== OsRPT6 – 26S proteasome regulatory particle triple-A ATPase subunit6, Oryza sativa [Q7GCH3] ==

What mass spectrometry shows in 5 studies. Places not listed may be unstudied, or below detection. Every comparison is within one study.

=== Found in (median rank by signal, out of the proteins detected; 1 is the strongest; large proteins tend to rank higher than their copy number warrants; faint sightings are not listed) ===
seedling	#530 of 4200 (1 study)
shoot	#600 of 4300 (1 study)
shoot (Oryza sativa with Rhizoctonia solani)	#620 of 4300 (1 study)
leaf	#2800 of 8200 (2 studies, 580 to 5000)

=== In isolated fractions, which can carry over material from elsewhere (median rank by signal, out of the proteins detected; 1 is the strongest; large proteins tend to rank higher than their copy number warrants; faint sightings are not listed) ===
leaf, plasma membrane	#180 of 2000 (1 study)
leaf sheath, plasma membrane	#480 of 1900 (1 study)